**CLPX (ATP-dependent clpX-like chaperone, mitochondrial) in Homo sapiens (entries 1 to 268 of 806)**

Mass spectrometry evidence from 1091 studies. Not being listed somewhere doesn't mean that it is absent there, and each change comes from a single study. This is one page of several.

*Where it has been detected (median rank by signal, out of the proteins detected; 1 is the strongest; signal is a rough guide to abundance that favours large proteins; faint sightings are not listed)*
  fibroblastic foci; no. 98 of 2700 (1 study)
  GSC456 glioblastoma stem cells; no. 420 of 7000 (1 study)
  RC-K8 cells; no. 480 of 7800 (1 study)
  honeycomb cyst airway; no. 330 of 3500 (1 study)
  NCI-H929 cells; no. 610 of 8500 (1 study)
  JJN-3 cells; no. 660 of 8400 (1 study)
  Huh7 cells (Homo sapiens with SARS coronavirus); no. 600 of 6500 (1 study)
  Flp-In T-REx 293 cells; no. 690 of 8300 (1 study)
  N/TERT-1 keratinocytes; no. 640 of 6900 (1 study)
  Huh7 cells (Homo sapiens with MERS coronavirus); no. 660 of 6900 (1 study)
  OCI-Ly1 cells; no. 740 of 7900 (1 study)
  AGS cells; no. 600 of 5300 (3 studies, 400 to 2000)
  KM12L4a cells; no. 620 of 5600 (1 study)
  proximal tubular epithelial cells; no. 670 of 6400 (1 study)
  renal proximal tubular epithelial cells (Homo sapiens with BK polyomavirus); no. 760 of 7500 (1 study)
  renal proximal tubular epithelial cells; no. 760 of 7500 (1 study)
  bladder cancer cell lines; no. 620 of 4900 (1 study)
  ovarian clear cell carcinoma cells; no. 700 of 6100 (1 study)
  KBM-7 cells; no. 780 of 7500 (1 study)
  GP2d cells; no. 720 of 6200 (1 study)
  KYSE-270 cells; no. 840 of 8300 (1 study)
  HLE-B3 cells; no. 640 of 4600 (1 study)
  Huh7 cells (Homo sapiens with Severe acute respiratory syndrome coronavirus 2); no. 730 of 5900 (2 studies, 720 to 750)
  A549 cells (Homo sapiens with Simian adenovirus Y25 with Severe acute respiratory syndrome coronavirus 2); no. 780 of 6400 (1 study)
  cervical squamous cell carcinoma cells; no. 790 of 6300 (1 study)
  293T cells (Homo sapiens with Severe acute respiratory syndrome coronavirus 2); no. 870 of 7600 (1 study)
  MEL202 R625G-DEG cells; no. 900 of 7900 (1 study)
  SU.86.86 cells; no. 900 of 7900 (1 study)
  naive pluripotent stem cells; no. 660 of 4300 (1 study)
  NCI-H1568 cells; no. 860 of 7200 (1 study)
  A549-hACE2 cells; no. 840 of 6700 (1 study)
  HL-60 cells; no. 760 of 5500 (4 studies, 720 to 1000)
  LNCaP AI cells; no. 840 of 6700 (1 study)
  NB1 cells; no. 980 of 8300 (2 studies, 670 to 1300)
  A549-hACE2 cells (Homo sapiens with Severe acute respiratory syndrome coronavirus 2); no. 890 of 6700 (1 study)
  PEO1 cells; no. 860 of 6300 (1 study)
  HaCaT cells (Homo sapiens with Human alphaherpesvirus 1); no. 840 of 5800 (1 study)
  D283 Med cells; no. 1100 of 9600 (1 study)
  MKN45 cells; no. 570 of 2400 (1 study)
  SNU-C5 cells (Homo sapiens with Escherichia coli); no. 1100 of 9100 (1 study)
  SK-N-SH cells; no. 660 of 3300 (1 study)
  lymphoma cell lines; no. 1100 of 9100 (1 study)
  OV231 cells; no. 1000 of 7200 (1 study)
  MRC-5 cells (Homo sapiens with Simian adenovirus Y25 with Severe acute respiratory syndrome coronavirus 2); no. 930 of 5900 (1 study)
  MCF7 and T47D cells; no. 1000 of 7400 (1 study)
  astrocytes (Homo sapiens with Human immunodeficiency virus 1 with Severe acute respiratory syndrome coronavirus 2); no. 930 of 5600 (1 study)
  urothelial cells (Homo sapiens with BK polyomavirus); no. 1100 of 7500 (1 study)
  TT cells; no. 1100 of 8100 (1 study)
  SNU-C5 cells; no. 1100 of 8000 (1 study)
  liver spheroids; no. 780 of 3700 (2 studies, 730 to 820)
  RPMI-8226 cells; no. 900 of 4900 (3 studies, 870 to 1900)
  OVCAR-3 cells; no. 1200 of 8700 (2 studies)
  urothelial cells; no. 1100 of 7500 (1 study)
  LS180 cells; no. 1400 of 11000 (1 study)
  HMC3 cells; no. 1200 of 8100 (2 studies)
  cancer cell lines; no. 1100 of 6900 (2 studies, 880 to 1300)
  1321N1 cells; no. 1400 of 11000 (1 study)
  pancreatic cancer cells; no. 1100 of 6300 (3 studies, 590 to 1600)
  KMS-34 cells; no. 920 of 4700 (1 study)
  A549 cells (Homo sapiens with Human adenovirus C serotype 5); no. 1000 of 5600 (1 study)
  induced hepatocytes; no. 1000 of 5900 (1 study)
  RKO cells; no. 990 of 5200 (9 studies, middle half 810 to 1200)
  TEX cells; no. 1100 of 6800 (1 study)
  HAP1 cells; no. 1100 of 7000 (12 studies, middle half 710 to 1200)
  cultured cancer cells; no. 1200 of 8300 (1 study)
  T-REx-293 cells; no. 1200 of 7100 (2 studies)
  MRC-5 cells; no. 1100 of 5900 (1 study)
  LNCaP cells; no. 970 of 5000 (8 studies, middle half 770 to 1200)
  embryonic stem cells; no. 1200 of 7100 (6 studies, 360 to 1900)
  SK-N-SH cells (Homo sapiens with West Nile virus); no. 780 of 3200 (1 study)
  OMM2.3 cells; no. 800 of 3300 (1 study)
  Hep3B2.1-7 cells; no. 1100 of 6600 (1 study)
  embryoid bodies; no. 1200 of 7200 (1 study)
  MDA-MB-231-LM2 cells; no. 1100 of 5600 (1 study)
  glioma stem cells; no. 1200 of 7000 (3 studies, 840 to 1500)
  SW1463 cells; no. 1300 of 8600 (1 study)
  SK-MEL-28 cells; no. 1200 of 7000 (2 studies, 1100 to 1300)
  SW480 cells; no. 1200 of 6700 (8 studies, middle half 1000 to 1800)
  astrocytes (Homo sapiens with Severe acute respiratory syndrome coronavirus 2); no. 1100 of 5600 (1 study)
  iPSC-derived neural cells; no. 1300 of 8300 (1 study)
  tumor pericytes; no. 1100 of 5600 (1 study)
  OCI-AML2 cells; no. 1100 of 5200 (2 studies, 740 to 1400)
  NCI-H23 cells; no. 1100 of 5400 (2 studies, 690 to 1500)
  differentiated neural progenitor cells; no. 1100 of 5900 (1 study)
  Calu-3 cells (Homo sapiens with Severe acute respiratory syndrome coronavirus 2); no. 1300 of 7400 (3 studies, 1100 to 2900)
  A549 cells (Homo sapiens with Influenza A virus); no. 1300 of 7100 (4 studies, 910 to 2000)
  induced pluripotent stem cells; no. 1300 of 7300 (17 studies, middle half 1100 to 1800)
  MM.1S cells; no. 1100 of 5600 (8 studies, middle half 1000 to 1600)
  A431 cells; no. 1300 of 7900 (3 studies, 1100 to 2300)
  fibroblasts (Homo sapiens with Human betaherpesvirus 5); no. 1200 of 6900 (1 study)
  1411H cells; no. 690 of 2100 (1 study)
  SK-N-SH cells (Homo sapiens with Japanese encephalitis virus); no. 860 of 3200 (1 study)
  placental villi; no. 870 of 3200 (1 study)
  HSC-6 cells; no. 870 of 3200 (1 study)
  iPSC-derived cardiac cells; no. 1300 of 6800 (1 study)
  MOLT-4 cells; no. 1200 of 5600 (2 studies, 1100 to 1200)
  bone marrow stromal stem cells; no. 940 of 3700 (1 study)
  Huh7 cells; no. 1300 of 7000 (12 studies, middle half 970 to 1700)
  A549 cells; no. 1200 of 6200 (27 studies, middle half 1000 to 1600)
  THP-1 macrophages (Homo sapiens with Vaccinia virus); no. 1300 of 7200 (1 study)
  MD55A3 cells; no. 1400 of 7700 (1 study)
  A549 cells (Homo sapiens with Severe acute respiratory syndrome coronavirus 2); no. 990 of 4100 (4 studies, 840 to 1600)
  RD cells; no. 1400 of 7700 (2 studies, 1300 to 1400)
  WM239A cells; no. 1300 of 7200 (1 study)
  MNT-1 cells; no. 1200 of 5800 (2 studies, 940 to 1400)
  CHME3 cells; no. 970 of 3800 (1 study)
  UM-UC-3 cells; no. 1000 of 4100 (2 studies, 960 to 1100)
  HT-29 cells; no. 1300 of 7100 (6 studies, 1200 to 2400)
  SW1990 cells; no. 1300 of 7000 (1 study)
  kidney tubulointerstitium; no. 1300 of 6800 (1 study)
  Caco-2 cells (Homo sapiens with Severe acute respiratory syndrome coronavirus 2); no. 1100 of 5100 (4 studies, 960 to 1200)
  NUGC-4 cells; no. 770 of 2300 (1 study)
  Ewing sarcoma xenograft tumors (Homo sapiens with Mus musculus); no. 1200 of 5600 (1 study)
  SKOV3-IP1 cells; no. 1300 of 6300 (1 study)
  cultured breast cell line; no. 1300 of 6900 (1 study)
  MIA PaCa-2 cells; no. 1300 of 6100 (9 studies, middle half 970 to 1900)
  NALM-6 cells; no. 1500 of 8100 (1 study)
  PLB-985 cells; no. 1300 of 5900 (1 study)
  breast cell lines; no. 790 of 2300 (1 study)
  dermal microvascular endothelial cells; no. 1300 of 6700 (2 studies, 980 to 1700)
  NCM460 cells; no. 600 of 1300 (1 study)
  UPMD2 cells; no. 920 of 3200 (1 study)
  kidney tubular epithelial cells; no. 1600 of 9200 (1 study)
  LS1034 cells; no. 1500 of 7900 (1 study)
  KG-1 cells; no. 1300 of 6000 (1 study)
  KM12 cells; no. 1200 of 5500 (2 studies, 1200 to 1300)
  HaCaT cells; no. 1200 of 4900 (6 studies, 800 to 1600)
  prostate cancer cells; no. 1400 of 7100 (3 studies, 550 to 1700)
  liver sinusoidal endothelial cells; no. 1400 of 6800 (1 study)
  stem cell-derived cerebral organoids; no. 1300 of 5600 (1 study)
  HepG2 cells; no. 1300 of 5800 (21 studies, middle half 1100 to 1700)
  UT-7 cells; no. 1300 of 5900 (1 study)
  RMG-1 cells; no. 860 of 2500 (1 study)
  SCC13 cells; no. 1100 of 4400 (1 study)
  MDA-MB-435 cells; no. 770 of 2000 (1 study)
  HCT-15 cells; no. 1300 of 5900 (2 studies, 1200 to 1400)
  primary hepatocytes; no. 1300 of 5400 (2 studies, 1100 to 1400)
  valve interstitial cells; no. 1500 of 7600 (1 study)
  U937 cells; no. 1300 of 5400 (6 studies, 780 to 2000)
  RS4;11 cells; no. 1300 of 5800 (1 study)
  RH36 cells; no. 1100 of 4300 (1 study)
  EBC-1 cells; no. 1200 of 5000 (2 studies, 1200 to 1300)
  HFFF-TERT fibroblasts (Homo sapiens with Human betaherpesvirus 5); no. 1500 of 7000 (2 studies, 1300 to 1600)
  1BR3-hTERT cells; no. 1500 of 7400 (1 study)
  pericytes (Homo sapiens with Severe acute respiratory syndrome coronavirus 2); no. 1400 of 6500 (1 study)
  gastric cancer cell lines; no. 1500 of 7500 (1 study)
  HCCLM3 cells; no. 1300 of 5800 (1 study)
  BT12 cells; no. 860 of 2400 (1 study)
  PSN1 cells; no. 1700 of 8900 (1 study)
  MM6 cells; no. 1400 of 5900 (1 study)
  A375 cells; no. 1400 of 6000 (13 studies, middle half 1100 to 1600)
  T-ALL cells; no. 1600 of 7500 (1 study)
  fibroblasts (Homo sapiens with human cytomegalovirus); no. 1500 of 6600 (1 study)
  Hs 578T cells; no. 1300 of 5600 (2 studies, 920 to 1800)
  SET-2 cells; no. 1400 of 5900 (1 study)
  HCT116 cells; no. 1300 of 5100 (34 studies, middle half 1100 to 1500)
  VL-17A cells; no. 1400 of 6100 (1 study)
  Mast97 cells; no. 1700 of 8700 (1 study)
  Huh1 cells; no. 1400 of 5900 (2 studies, 1300 to 1400)
  EA.hy926 cells; no. 1600 of 7900 (2 studies, 1200 to 2000)
  VCaP cells; no. 1400 of 6300 (2 studies, 1200 to 1700)
  293T cells; no. 1300 of 5400 (2 studies, 860 to 1800)
  SKM-1 cells; no. 1400 of 6000 (1 study)
  pericytes (Homo sapiens with Human immunodeficiency virus 1 with Severe acute respiratory syndrome coronavirus 2); no. 1500 of 6500 (1 study)
  T24 cells; no. 1400 of 5700 (3 studies, 940 to 1600)
  OCI-AML5 cells; no. 1400 of 5900 (1 study)
  MCF-7 cells; no. 1300 of 5000 (27 studies, middle half 1100 to 1700)
  A673 cells; no. 1400 of 5900 (2 studies, 1400 to 1500)
  SK-N-SH cells (Homo sapiens with Severe acute respiratory syndrome coronavirus 2); no. 1300 of 4600 (1 study)
  EOL-1 cells; no. 1400 of 5900 (1 study)
  THP-1 cells (Homo sapiens with Semliki Forest virus); no. 1300 of 4900 (1 study)
  kidney tubules; no. 1300 of 5000 (1 study)
  SK-N-BE(2) cells (Homo sapiens with Human alphaherpesvirus 3); no. 1400 of 5600 (1 study)
  MCF10A cells; no. 1400 of 6000 (8 studies, middle half 940 to 1500)
  Patu-T cells; no. 980 of 2800 (1 study)
  SK-BR-3 cells; no. 1400 of 5600 (3 studies, 580 to 1800)
  NCH82 cells; no. 960 of 2600 (1 study)
  SF188 cells; no. 990 of 2800 (1 study)
  osteosarcoma cells; no. 1600 of 7100 (1 study)
  MOLM-13 cells; no. 1400 of 5800 (3 studies, 1100 to 1700)
  luminal progenitor cells; no. 1400 of 5800 (1 study)
  ML-2 cells; no. 1400 of 5800 (1 study)
  VM-Cub-1 cells; no. 930 of 2400 (1 study)
  H4 cells; no. 1400 of 5100 (1 study)
  NCI-H292 cells; no. 860 of 2000 (1 study)
  MAST109 cells; no. 1800 of 8700 (1 study)
  AMO-1 cells; no. 1200 of 3900 (2 studies, 750 to 1700)
  SD-1 cells; no. 1500 of 5700 (1 study)
  HEL92.1.7 cells; no. 1500 of 5800 (1 study)
  SIG-M5 cells; no. 1500 of 5800 (1 study)
  A2780 cells; no. 1500 of 6100 (4 studies, 730 to 1800)
  SaOS-2 cells; no. 1400 of 5400 (2 studies, 1300 to 1500)
  PL-21 cells; no. 1500 of 5700 (1 study)
  SCC-25 cells; no. 1100 of 3300 (1 study)
  head and neck squamous cell carcinoma tumor; no. 1900 of 9200 (1 study)
  trophectoderm-like cells; no. 1800 of 8600 (1 study)
  SW620 cells; no. 1600 of 6500 (5 studies, 1200 to 2300)
  pleura; no. 1500 of 5500 (1 study)
  Panc 10.05 cells; no. 1500 of 5500 (1 study)
  tumor; no. 1600 of 6200 (1 study)
  BT-549 cells; no. 1700 of 7000 (3 studies, 1600 to 2000)
  HFF-1 cells (Homo sapiens with Human betaherpesvirus 5); no. 1400 of 5100 (1 study)
  U251 cells; no. 1500 of 5400 (3 studies, 1200 to 1500)
  AsPC-1 cells; no. 1500 of 5300 (2 studies, 1300 to 1600)
  Mono-Mac-6 cells; no. 1500 of 6000 (1 study)
  OV81.2 cells; no. 1700 of 7200 (1 study)
  A549 cells (Homo sapiens with Influenza B virus); no. 1500 of 5300 (1 study)
  iPSC-derived microglia; no. 1600 of 6700 (2 studies, 1300 to 2000)
  BT-474 cells; no. 1500 of 5800 (4 studies, 670 to 2300)
  HEK293 Flp-In cells; no. 1900 of 8400 (1 study)
  iPS cells; no. 1700 of 7100 (2 studies, 1400 to 2000)
  MO3.13 cells; no. 840 of 1700 (3 studies, 770 to 1500)
  HUVEC-CS cells; no. 1600 of 5900 (1 study)
  neural stem cells; no. 1900 of 8400 (2 studies, 1500 to 2200)
  U2OS cells; no. 1400 of 5000 (19 studies, middle half 1100 to 1700)
  glioblastoma cells; no. 1600 of 6400 (5 studies, 800 to 3100)
  low-grade serous ovarian carcinoma cell lines; no. 1500 of 5500 (1 study)
  LM3 cells; no. 1500 of 5300 (1 study)
  GAMG cells; no. 1700 of 7000 (2 studies)
  HEK293 cells; no. 1600 of 6000 (46 studies, middle half 1200 to 2000)
  CHLA-266 cells; no. 1100 of 2700 (1 study)
  22Rv1 cells; no. 1500 of 5100 (8 studies, middle half 1300 to 1700)
  CD4+ T cells; no. 1800 of 7700 (2 studies, 1100 to 2500)
  MEG-01 cells; no. 1800 of 7300 (2 studies, 990 to 2500)
  U1 cells (Homo sapiens with Human immunodeficiency virus 1); no. 1700 of 6400 (1 study)
  U-87 MG cells; no. 1800 of 7400 (3 studies, 1400 to 1900)
  UMRC-2 cells; no. 1000 of 2400 (1 study)
  DLD-1 cells; no. 1300 of 3800 (9 studies, middle half 1100 to 1600)
  iPSC-derived cardiomyocytes; no. 1600 of 6100 (6 studies, 1300 to 2900)
  ME-1 cells; no. 1600 of 5800 (1 study)
  trophectoderm stem cells; no. 1200 of 3000 (1 study)
  PNT1A cells; no. 1500 of 5300 (1 study)
  foreskin fibroblasts; no. 1800 of 7200 (1 study)
  iPSC-derived myoblasts; no. 1600 of 5700 (1 study)
  BT-20 cells; no. 1600 of 6000 (2 studies, 1300 to 1900)
  HFFF-TERT fibroblasts (Homo sapiens with human cytomegalovirus); no. 1600 of 5800 (1 study)
  K562 cells; no. 1600 of 6000 (22 studies, middle half 1500 to 2000)
  COR-L24 cells; no. 2000 of 8500 (1 study)
  granulosa cells; no. 1300 of 4000 (4 studies, 1200 to 2000)
  fibroblasts (Homo sapiens with Murine respirovirus); no. 1800 of 7300 (1 study)
  T2 cells; no. 1500 of 4700 (1 study)
  HBEC3-KT cells; no. 1500 of 4600 (1 study)
  H1299 cells; no. 1800 of 7300 (3 studies, 1300 to 2400)
  acute myeloid leukemia cells; no. 1400 of 4300 (1 study)
  MDA-MB-468 cells; no. 1600 of 5600 (5 studies, 840 to 2000)
  MV4-11 cells; no. 1700 of 6300 (6 studies, 1200 to 2300)
  SUM159PT cells; no. 1600 of 5600 (5 studies, 800 to 2600)
  HepAD38 cells; no. 1400 of 4400 (1 study)
  Panc-1 cells; no. 1700 of 6200 (6 studies, 930 to 2100)
  ERα-CALUX cells; no. 1500 of 4700 (1 study)
  induced neurons; no. 1800 of 6700 (4 studies, 380 to 2500)
  SEM cells; no. 2000 of 8100 (1 study)
  SNU-423 cells; no. 1800 of 6600 (1 study)
  HEK293T cells; no. 1600 of 5500 (41 studies, middle half 1300 to 2000)
  Calu-3 cells; no. 1900 of 7400 (2 studies, 900 to 2900)
  Kasumi-1 cells; no. 1500 of 4500 (3 studies, 640 to 1600)
  H441 cells; no. 1900 of 7600 (3 studies, 770 to 2400)
  A1847 cells; no. 1500 of 4400 (1 study)
  HSMM-C3 cells; no. 1400 of 4100 (1 study)
  UPMM2 cells; no. 1200 of 3000 (1 study)
  KG-1a cells; no. 1700 of 6000 (1 study)
  pluripotent stem cells; no. 1700 of 5600 (1 study)
  KCNR cells; no. 2100 of 8700 (1 study)
  Ramos cells; no. 1500 of 4500 (5 studies, 1300 to 2300)
  THP-1 macrophages; no. 1700 of 5500 (6 studies, 840 to 3100)
  mesangial cells; no. 1900 of 6800 (1 study)
  2102Ep cells; no. 1300 of 3200 (1 study)
  A549-ACE2 cells (Homo sapiens with Severe acute respiratory syndrome coronavirus 2); no. 1700 of 5700 (3 studies, 1200 to 2000)